# yggE – Uncharacterized protein YggE, Escherichia coli

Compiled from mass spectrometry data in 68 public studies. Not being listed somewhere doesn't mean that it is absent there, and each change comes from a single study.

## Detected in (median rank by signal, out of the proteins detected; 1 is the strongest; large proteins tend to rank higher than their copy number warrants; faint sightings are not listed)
- cultured cells (Escherichia coli with Escherichia phage hildybeyeler) | rank 340 of 2400 (1 study)
- cultured cells (Escherichia coli with Escherichia virus T7) | rank 390 of 2700 (1 study)
- biofilm | rank 340 of 2100 (2 studies, 340 to 350)
- cultured cells (Escherichia coli with Eggerthella lenta) | rank 340 of 1300 (1 study)
- cultured cells | rank 390 of 1700 (58 studies, middle half 300 to 510)
- adhered cells | rank 420 of 1000 (1 study)

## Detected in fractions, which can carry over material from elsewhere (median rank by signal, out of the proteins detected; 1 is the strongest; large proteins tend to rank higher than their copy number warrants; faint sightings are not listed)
- cultured cells, soluble high molecular weight fraction | rank 170 of 1800 (1 study)
- cultured cells, Tris/Triton X-100-soluble fraction | rank 200 of 820 (1 study)
- cultured cells, insoluble fraction | rank 370 of 2000 (2 studies, 330 to 410)
- cultured cells, soluble fraction | rank 420 of 2100 (1 study)
- culture medium (Escherichia phage lambda with Escherichia coli) | rank 370 of 1500 (1 study)
- cultured cells, protein aggregates | rank 540 of 2400 (1 study)

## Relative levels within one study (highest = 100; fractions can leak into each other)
- fractions of cultured cells: Tris/Triton X-100-soluble fraction 100, Tris-soluble fraction 10

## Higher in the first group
- biofilms of Escherichia coli variant TMN_2 derived from strain Ec1655 vs biofilms of Escherichia coli strain Ec1655; TMN-selected variant TMN_2 vs parental strain, both water controls: 1.7-fold (n=4)
- Escherichia coli K-12 DH5α cells grown in M9LB medium; exponential phase vs lag phase: 1.5-fold (n=3)
- Escherichia coli cells grown in M9 minimal medium; glucose plus casamino acids vs glucose only, strain LY177: 1.6-fold (n=3)
- human SNU-C5 colorectal cancer cells; EPEC-0 infection (2 h) vs uninfected: 5.8-fold (n=2)
- human SNU-C5 colorectal cancer cells; EPEC-1 infection (2 h) vs uninfected: 26-fold (n=2)
- human SNU-C5 colorectal cancer cells; EPEC-2 infection (2 h) vs uninfected: 21-fold (n=2)
- human SNU-C5 colorectal cancer cells; EPEC-1 TirAA infection (2 h) vs uninfected: 31-fold (n=2)

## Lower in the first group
- Escherichia coli MG1655 cells grown in LB; dnaKJ deletion vs wild type: 1.8-fold (n=2)
- Escherichia coli MG1655 cells grown in LB; dnaKJ and lon deletion vs wild type: 1.7-fold (n=2)
- Escherichia coli BW25113 cultures carrying the pMW118 vector; CP4-57 prophage deletion vs wild type, both with pMW118 vector: 1.5-fold (n=3)
- Escherichia coli MG1655 cultures; ssrA deletion vs wild type, mid-log in LB: 1.6-fold (n=3)
- Escherichia coli K-12 MG1655 cells grown in Gutnick minimal medium and nitrogen-starved for 24 h; hfq deletion vs wild type: 2.7-fold (n=3)

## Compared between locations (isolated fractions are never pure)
- Escherichia coli K-12 MG1655 cells grown in LB to early stationary phase; Tris/Triton X-100-soluble fraction vs Tris-soluble fraction: 14-fold higher (n=3)
- Escherichia coli cultured cells; outer membrane vesicles vs parent whole bacteria: 11-fold lower (n=3)